TFG protein (TFG), Bos taurus

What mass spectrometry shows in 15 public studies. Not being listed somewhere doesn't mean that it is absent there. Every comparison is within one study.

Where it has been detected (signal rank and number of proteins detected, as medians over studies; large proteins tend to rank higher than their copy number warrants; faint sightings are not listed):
• submandibular gland	no. 63 of 3100 (1 study)
• 4-6 cell embryo	no. 430 of 1600 (1 study)
• 8-12 cell embryo	no. 430 of 1600 (1 study)
• testis	no. 810 of 4400 (1 study)
• anterior pituitary	no. 860 of 3800 (1 study)
• cumulus cells	no. 690 of 2100 (1 study)
• granulosa cells	no. 990 of 4100 (1 study)
• arcuate nucleus	no. 1000 of 4300 (1 study)
• kidney	no. 1200 of 5200 (1 study)
• embryo	no. 740 of 1700 (1 study)
• endometrial epithelial cells	no. 790 of 1700 (1 study)
• MDBK cells (Bos taurus with Caprine alphaherpesvirus 1)	no. 1100 of 3100 (1 study)
• MDBK cells	no. 1200 of 3100 (1 study)
• blastocyst	no. 950 of 2000 (1 study)
• rumen epithelium	no. 1500 of 3000 (1 study)

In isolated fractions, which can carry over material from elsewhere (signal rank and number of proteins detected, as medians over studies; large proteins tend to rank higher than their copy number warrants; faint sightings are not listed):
• oviduct, decellularized extracellular matrix	no. 530 of 2500 (1 study)
• endometrium, decellularized extracellular matrix	no. 560 of 1900 (1 study)

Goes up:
• estrous cycle day 8-12 vs day 5-7 [corpus luteum of German Fleckvieh dairy cows]: 1.8x (n=8)

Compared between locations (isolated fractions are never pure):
• outer cortex region 2 vs inner cortex [insoluble fraction of lens cortex fiber cells from bovine lenses]: 1.7x lower (n=4)